## ANN3 (Annexin D3), Arabidopsis thaliana

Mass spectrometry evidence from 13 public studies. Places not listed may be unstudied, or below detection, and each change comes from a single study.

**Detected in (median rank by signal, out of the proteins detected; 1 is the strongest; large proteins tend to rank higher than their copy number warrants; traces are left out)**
root; rank 2200 of 6600 (5 studies, 1400 to 2600)
leaf epidermis; rank 2400 of 3700 (1 study)
cultured cells; rank 3400 of 5100 (2 studies, 2400 to 4500)
whole plant; rank 5100 of 8500 (2 studies, 3200 to 7000)

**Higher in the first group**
jasmonic acid vs control medium [chromatin-enriched fraction of 5-day-old etiolated Arabidopsis thaliana al6 mutant seedling shoots]: quantified only in al6 JA (n=3)

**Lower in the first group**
phosphate vs phosphate-starved [Arabidopsis thaliana suspension cell cultures]: 2.1x (n=4)
proUBQ10::sfGFP-MfnG (OMY-producing) vs wild type [roots of 14-day-old Arabidopsis thaliana seedlings grown on MS Gelzan plates]: 2.4x (n=3)
48 h white light vs 0 h (etiolated) [whole seedlings of Arabidopsis thaliana Col-0 grown 3 days in the dark]: 3.8x (n=3)
72 h white light vs 0 h (etiolated) [whole seedlings of Arabidopsis thaliana Col-0 grown 3 days in the dark]: 3.6x (n=3)
96 h white light vs 0 h (etiolated) [whole seedlings of Arabidopsis thaliana Col-0 grown 3 days in the dark]: 2.4x (n=3)
nitrogen starvation vs control with nitrogen [Arabidopsis thaliana Col-0 plants]: 1.5x (n=4)
nitrogen starvation vs control with nitrogen, in atg5 knockout [Arabidopsis thaliana plants]: 2.7x (n=4)
nitrogen starvation vs control with nitrogen, in atg7 knockout [Arabidopsis thaliana plants]: 4.9x (n=4)
nitrogen starvation vs control with nitrogen, in atg8 nine-gene mutant [Arabidopsis thaliana plants]: 6.8x (n=4)

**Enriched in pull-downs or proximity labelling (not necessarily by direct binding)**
TurboID-ROP6 pull-down vs TurboID-YFP alone, both IAA-treated [streptavidin pull-downs from 7-day-old Arabidopsis thaliana seedlings expressing TurboID-Venus-ROP6 vs streptavidin pull-downs from 7-day-old Arabidopsis thaliana seedlings expressing TurboID-YFP]: 4.5x (n=3)